Title: Arabidopsis thaliana Serine carboxypeptidase-like 51 (SCPL51) [Q67Y83]

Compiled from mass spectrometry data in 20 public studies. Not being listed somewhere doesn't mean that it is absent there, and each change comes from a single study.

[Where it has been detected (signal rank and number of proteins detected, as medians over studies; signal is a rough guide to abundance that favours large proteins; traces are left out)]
leaf [rank 1700 of 3600 (2 studies, 1700 to 1800)]
whole plant [rank 2500 of 4600 (3 studies, 2300 to 2500)]
seedling [rank 3100 of 5000 (5 studies, 2300 to 3500)]
root [rank 4400 of 7600 (3 studies, 1600 to 4400)]
seed [rank 5000 of 7800 (1 study)]

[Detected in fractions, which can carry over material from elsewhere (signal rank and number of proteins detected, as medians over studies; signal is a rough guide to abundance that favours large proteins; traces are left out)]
leaf, apoplastic fluid [rank 81 of 1300 (1 study)]
leaf apoplast, apoplastic fluid [rank 180 of 1400 (2 studies, 110 to 250)]
leaf apoplast, apoplastic fluid (Arabidopsis thaliana with Albugo laibachii) [rank 300 of 2000 (1 study)]
leaf apoplast, apoplastic fluid (Arabidopsis thaliana with Albugo candida) [rank 380 of 2000 (1 study)]
leaf, cell wall [rank 570 of 2300 (1 study)]

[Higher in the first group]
lhy cca1 mutant vs wild type, both at 60 min twilight — rosettes of Arabidopsis thaliana Col-0 plants grown in 12 h light/12 h dark — 4.5-fold (n=4)
nitrogen starvation vs control with nitrogen — Arabidopsis thaliana Col-0 plants — 8.4-fold (n=4)
nitrogen starvation vs control with nitrogen, in atg5 knockout — Arabidopsis thaliana plants — quantified only in atg5 N starvation (n=4)
nitrogen starvation vs control with nitrogen, in atg7 knockout — Arabidopsis thaliana plants — 2.9-fold (n=4)
nitrogen starvation vs control with nitrogen, in atg8 nine-gene mutant — Arabidopsis thaliana plants — 2.2-fold (n=4)

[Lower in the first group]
10 mM KNO3 vs 1 mM KNO3, in Col-0 wild type — roots of 11-day-old Arabidopsis thaliana seedlings — 3-fold (n=4)
Cvi-0 vs Col-0, imbibed seeds, monosomal fraction — seeds of Arabidopsis thaliana accession Cvi-0 vs seeds of Arabidopsis thaliana accession Col-0 — 2.4-fold (n=3)